PP_2165, Response regulator, Pseudomonas putida

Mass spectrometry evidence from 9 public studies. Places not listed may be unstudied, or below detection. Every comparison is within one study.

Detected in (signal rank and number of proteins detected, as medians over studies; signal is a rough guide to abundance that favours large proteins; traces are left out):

- cultured cells: no. 1300 of 2000 (8 studies, middle half 1200 to 1300)

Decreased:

- CRISPRi PP_0812+PP_0813 vs control strain [Pseudomonas putida KT2440 CRISPRi strains engineered for isoprenol production]: 2.4-fold (n=3)
- gacA E197K and fabB L77P double mutant vs parental strain, both grown in 100 mM acetate [genome-reduced Pseudomonas putida KT2440 SEM1.4 cells grown on acetate minimal medium]: 11-fold (n=4)